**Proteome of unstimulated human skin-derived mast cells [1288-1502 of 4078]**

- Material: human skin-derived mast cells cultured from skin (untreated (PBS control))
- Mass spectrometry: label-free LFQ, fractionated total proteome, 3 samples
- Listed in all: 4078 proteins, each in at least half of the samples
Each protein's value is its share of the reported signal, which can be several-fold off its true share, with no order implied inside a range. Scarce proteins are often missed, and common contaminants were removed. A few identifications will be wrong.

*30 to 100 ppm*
symbol	accession	protein_name
ABCC1	P33527	Multidrug resistance-associated protein 1
ACAA1	P09110	3-ketoacyl-CoA thiolase, peroxisomal
ACAD9	Q9H845	Complex I assembly factor ACAD9, mitochondrial
ACADS	P16219	Short-chain specific acyl-CoA dehydrogenase, mitochondrial
ACTL6A	O96019	Actin-like protein 6A
ADGRE5	P48960	Adhesion G protein-coupled receptor E5
ADI1	Q9BV57	Acireductone dioxygenase
AHSA1	O95433	Activator of 90 kDa heat shock protein ATPase homolog 1
AIMP1	Q12904	Aminoacyl tRNA synthase complex-interacting multifunctional protein 1
AKAP9	Q99996	A-kinase anchor protein 9
ALDH16A1	Q8IZ83	Aldehyde dehydrogenase family 16 member A1
ALG1	Q9BT22	Chitobiosyldiphosphodolichol beta-mannosyltransferase
ALYREF	Q86V81	THO complex subunit 4
AP3D1	O14617	AP-3 complex subunit delta-1
ARHGEF1	Q92888	Rho guanine nucleotide exchange factor 1
ARL6IP5	O75915	PRA1 family protein 3
ASCC3	Q8N3C0	Activating signal cointegrator 1 complex subunit 3
ATP6V1H	Q9UI12	V-type proton ATPase subunit H
ATXN10	Q9UBB4	Ataxin-10
BLMH	Q13867	Bleomycin hydrolase
BRD8	Q9H0E9	Bromodomain-containing protein 8
CARS1	P49589	Cysteine--tRNA ligase, cytoplasmic
CBFB	Q13951	Core-binding factor subunit beta
CBX1	P83916	Chromobox protein homolog 1
CC2D1B	Q5T0F9	Coiled-coil and C2 domain-containing protein 1B
CCDC22	O60826	Coiled-coil domain-containing protein 22
CCDC90B	Q9GZT6	Coiled-coil domain-containing protein 90B, mitochondrial
CHMP4B	Q9H444	Charged multivesicular body protein 4b
CMBL	Q96DG6	Carboxymethylenebutenolidase homolog
CMC1	Q7Z7K0	COX assembly mitochondrial protein homolog
CNPY3	Q9BT09	Protein canopy homolog 3
COPE	O14579	Coatomer subunit epsilon
COPS3	Q9UNS2	COP9 signalosome complex subunit 3
COPS5	Q92905	COP9 signalosome complex subunit 5
CORO1B	Q9BR76	Coronin-1B
COX7A2	P14406	Cytochrome c oxidase subunit 7A2, mitochondrial
CPOX	P36551	Oxygen-dependent coproporphyrinogen-III oxidase, mitochondrial
CRNKL1	Q9BZJ0	Crooked neck-like protein 1
CRYL1	Q9Y2S2	Lambda-crystallin homolog
CSDE1	O75534	Cold shock domain-containing protein E1
CSTF2	P33240	Cleavage stimulation factor subunit 2
CTBP1	Q13363	C-terminal-binding protein 1
CTSS	P25774	Cathepsin S
CYLD	Q9NQC7	Ubiquitin carboxyl-terminal hydrolase CYLD
CZIB	Q9NWV4	CXXC motif containing zinc binding protein
DDX19B/DDX19A	Q9UMR2	ATP-dependent RNA helicase DDX19B
DDX6	P26196	Probable ATP-dependent RNA helicase DDX6
DEF6	Q9H4E7	Differentially expressed in FDCP 6 homolog
DEK	P35659	Protein DEK
DNAJC3	Q13217	DnaJ homolog subfamily C member 3
DRAP1	Q14919	Dr1-associated corepressor
DTYMK	P23919	Thymidylate kinase
ECI2	O75521	Enoyl-CoA delta isomerase 2
EIF4H	Q15056	Eukaryotic translation initiation factor 4H
EML3	Q32P44	Echinoderm microtubule-associated protein-like 3
ENDOD1	O94919	Endonuclease domain-containing 1 protein
ERLIN1	O75477	Erlin-1
EXOC5	O00471	Exocyst complex component 5
EXOC8	Q8IYI6	Exocyst complex component 8
FAF1	Q9UNN5	FAS-associated factor 1
FTH1	P02794	Ferritin heavy chain
FUCA1	P04066	Tissue alpha-L-fucosidase
G3BP1	Q13283	Ras GTPase-activating protein-binding protein 1
GAA	P10253	Lysosomal alpha-glucosidase
GABARAPL2	P60520	Gamma-aminobutyric acid receptor-associated protein-like 2
GALK1	P51570	Galactokinase
GALT	P07902	Galactose-1-phosphate uridylyltransferase
GBA1	P04062	Lysosomal acid glucosylceramidase
GFUS	Q13630	GDP-L-fucose synthase
GHITM	Q9H3K2	Growth hormone-inducible transmembrane protein
GIT2	Q14161	ARF GTPase-activating protein GIT2
GNA13	Q14344	Guanine nucleotide-binding protein subunit alpha-13
GTF2I	P78347	General transcription factor II-I
H6PD	O95479	GDH/6PGL endoplasmic bifunctional protein
HEXIM1	O94992	Protein HEXIM1
HK2	P52789	Hexokinase-2
HMGCL	P35914	Hydroxymethylglutaryl-CoA lyase, mitochondrial
HNRNPAB	Q99729	Heterogeneous nuclear ribonucleoprotein A/B
HNRNPDL	O14979	Heterogeneous nuclear ribonucleoprotein D-like
HNRNPH2	P55795	Heterogeneous nuclear ribonucleoprotein H2
HPCAL1	P37235	Hippocalcin-like protein 1
HSP90AA4P	Q58FG1	Putative heat shock protein HSP 90-alpha A4
HUWE1	Q7Z6Z7	E3 ubiquitin-protein ligase HUWE1
ICAM1	P05362	Intercellular adhesion molecule 1
IFI30	P13284	Gamma-interferon-inducible lysosomal thiol reductase
ISOC2	Q96AB3	Isochorismatase domain-containing protein 2
ITGB1	P05556	Integrin beta-1
ITSN2	Q9NZM3	Intersectin-2
LPCAT2	Q7L5N7	Lysophosphatidylcholine acyltransferase 2
MAP2K1	Q02750	Dual specificity mitogen-activated protein kinase kinase 1
MAP2K2	P36507	Dual specificity mitogen-activated protein kinase kinase 2
MAT2B	Q9NZL9	Methionine adenosyltransferase 2 subunit beta
MCM4	P33991	DNA replication licensing factor MCM4
MECP2	P51608	Methyl-CpG-binding protein 2
MIA2	Q96PC5	Melanoma inhibitory activity protein 2
MICOS10	Q5TGZ0	MICOS complex subunit MIC10
MMUT	P22033	Methylmalonyl-CoA mutase, mitochondrial
MSH2	P43246	DNA mismatch repair protein Msh2
MTAP	Q13126	S-methyl-5'-thioadenosine phosphorylase
NAT10	Q9H0A0	RNA cytidine acetyltransferase
NCBP1	Q09161	Nuclear cap-binding protein subunit 1
NCKAP1L	P55160	Nck-associated protein 1-like
NCSTN	Q92542	Nicastrin
NDUFA9	Q16795	NADH dehydrogenase [ubiquinone] 1 alpha subcomplex subunit 9, mitochondrial
NDUFAB1	O14561	Acyl carrier protein, mitochondrial
NDUFS4	O43181	NADH dehydrogenase [ubiquinone] iron-sulfur protein 4, mitochondrial
NDUFS8	O00217	NADH dehydrogenase [ubiquinone] iron-sulfur protein 8, mitochondrial
NDUFV1	P49821	NADH dehydrogenase [ubiquinone] flavoprotein 1, mitochondrial
NMT1	P30419	Glycylpeptide N-tetradecanoyltransferase 1
NRAS	P01111	GTPase NRas
NUDCD2	Q8WVJ2	NudC domain-containing protein 2
NUDT2	P50583	Bis(5'-nucleosyl)-tetraphosphatase [asymmetrical]
NUDT21	O43809	Cleavage and polyadenylation specificity factor subunit 5
NUP205	Q92621	Nuclear pore complex protein Nup205
NUP210	Q8TEM1	Nuclear pore membrane glycoprotein 210
NUP62	P37198	Nuclear pore glycoprotein p62
NUP93	Q8N1F7	Nuclear pore complex protein Nup93
PAPSS1	O43252	Bifunctional 3'-phosphoadenosine 5'-phosphosulfate synthase 1
PCYT2	Q99447	Ethanolamine-phosphate cytidylyltransferase
PDCD10	Q9BUL8	Programmed cell death protein 10
PFDN2	Q9UHV9	Prefoldin subunit 2
PFDN5	Q99471	Prefoldin subunit 5
PLA2G4A	P47712	Cytosolic phospholipase A2
PLAA	Q9Y263	Phospholipase A-2-activating protein
PLBD2	Q8NHP8	Putative phospholipase B-like 2
PLPBP	O94903	Pyridoxal phosphate homeostasis protein
POLR1D	Q7Z776	DNA-directed RNA polymerases I and III subunit RPAC2
POLR2A	P24928	DNA-directed RNA polymerase II subunit RPB1
POLR2C	P19387	DNA-directed RNA polymerase II subunit RPB3
PPID	Q08752	Peptidyl-prolyl cis-trans isomerase D
PPP1CB	P62140	Serine/threonine-protein phosphatase PP1-beta catalytic subunit
PPP1CC	P36873	Serine/threonine-protein phosphatase PP1-gamma catalytic subunit
PPT1	P50897	Palmitoyl-protein thioesterase 1
PRKAG1	P54619	5'-AMP-activated protein kinase subunit gamma-1
PRPF4	O43172	U4/U6 small nuclear ribonucleoprotein Prp4
PRPS1	P60891	Ribose-phosphate pyrophosphokinase 1
PRRC2C	Q9Y520	Protein PRRC2C
PSIP1	O75475	PC4 and SFRS1-interacting protein
PSMB9	P28065	Proteasome subunit beta type-9
PSMD5	Q16401	26S proteasome non-ATPase regulatory subunit 5
PSMD8	P48556	26S proteasome non-ATPase regulatory subunit 8
PSPC1	Q8WXF1	Paraspeckle component 1
QDPR	P09417	Dihydropteridine reductase
RAB1B	Q9H0U4	Ras-related protein Rab-1B
RAB2A	P61019	Ras-related protein Rab-2A
RAB8A	P61006	Ras-related protein Rab-8A
RAD21	O60216	Double-strand-break repair protein rad21 homolog
RBM25	P49756	RNA-binding protein 25
RBM3	P98179	RNA-binding protein 3
RDH11	Q8TC12	Retinol dehydrogenase 11
RNPS1	Q15287	RNA-binding protein with serine-rich domain 1
RP2	O75695	Protein XRP2
RPA1	P27694	Replication protein A 70 kDa DNA-binding subunit
RPA2	P15927	Replication protein A 32 kDa subunit
RPL24	P83731	Large ribosomal subunit protein eL24
RPL30	P62888	Large ribosomal subunit protein eL30
RPL34	P49207	Large ribosomal subunit protein eL34
RPL39P5/RPL39	Q59GN2	Putative ribosomal protein eL39-like 5
RPS10/RPS10P5	P46783	Small ribosomal subunit protein eS10
RPS13	P62277	Small ribosomal subunit protein uS15
RPS4Y1	P22090	Small ribosomal subunit protein eS4, Y isoform 1
RPS6KA1	Q15418	Ribosomal protein S6 kinase alpha-1
RPS6KA5	O75582	Ribosomal protein S6 kinase alpha-5
RTF2	Q9BY42	Replication termination factor 2
SAMD9	Q5K651	Sterile alpha motif domain-containing protein 9
SCFD1	Q8WVM8	Sec1 family domain-containing protein 1
SDF2L1	Q9HCN8	Stromal cell-derived factor 2-like protein 1
SEC11A/SEC11B	P67812	Signal peptidase complex catalytic subunit SEC11A
SEC13	P55735	Protein SEC13 homolog
SEC23A	Q15436	Protein transport protein Sec23A
SEC62	Q99442	Translocation protein SEC62
SF3A3	Q12874	Splicing factor 3A subunit 3
SMC2	O95347	Structural maintenance of chromosomes protein 2
SMC4	Q9NTJ3	Structural maintenance of chromosomes protein 4
SMU1	Q2TAY7	WD40 repeat-containing protein SMU1
SNU13	P55769	NHP2-like protein 1
SON	P18583	Protein SON
SPCS3	P61009	Signal peptidase complex subunit 3
SRRT	Q9BXP5	Serrate RNA effector molecule homolog
STAT5A	P42229	Signal transducer and activator of transcription 5A
STIM1	Q13586	Stromal interaction molecule 1
STING1	Q86WV6	Stimulator of interferon genes protein
STK24	Q9Y6E0	Serine/threonine-protein kinase 24
STUB1	Q9UNE7	E3 ubiquitin-protein ligase CHIP
STX11	O75558	Syntaxin-11
STX7	O15400	Syntaxin-7
SULT1A1/SULT1A2	P50225	Sulfotransferase 1A1
SUMF2	Q8NBJ7	Inactive C-alpha-formylglycine-generating enzyme 2
SUPT6H	Q7KZ85	Transcription elongation factor SPT6
SYNE1	Q8NF91	Nesprin-1
TBC1D13	Q9NVG8	TBC1 domain family member 13
THOC7	Q6I9Y2	THO complex subunit 7
THYN1	Q9P016	Thymocyte nuclear protein 1
TIPRL	O75663	TIP41-like protein
TMSB15B/TMSB15A	P0CG35	Thymosin beta-15B
TRAPPC3	O43617	Trafficking protein particle complex subunit 3
TSN	Q15631	Translin
TSNAX	Q99598	Translin-associated protein X
TUBB8	Q3ZCM7	Tubulin beta-8 chain
UBE2L3	P68036	Ubiquitin-conjugating enzyme E2 L3
UFL1	O94874	E3 UFM1-protein ligase 1
UNC45A	Q9H3U1	Protein unc-45 homolog A
UPF1	Q92900	Regulator of nonsense transcripts 1
UQCRB	P14927	Cytochrome b-c1 complex subunit 7
USP15	Q9Y4E8	Ubiquitin carboxyl-terminal hydrolase 15
USP24	Q9UPU5	Ubiquitin carboxyl-terminal hydrolase 24
USP9X	Q93008	Ubiquitin carboxyl-terminal hydrolase 9X
VAMP8	Q9BV40	Vesicle-associated membrane protein 8
VAPB	O95292	Vesicle-associated membrane protein-associated protein B/C
VAV1	P15498	Proto-oncogene vav
VPS11	Q9H270	Vacuolar protein sorting-associated protein 11 homolog
VPS4B	O75351	Vacuolar protein sorting-associated protein 4B
WDR44	Q5JSH3	WD repeat-containing protein 44
ZC3H4	Q9UPT8	Zinc finger CCCH domain-containing protein 4
ZC3HAV1	Q7Z2W4	Zinc finger CCCH-type antiviral protein 1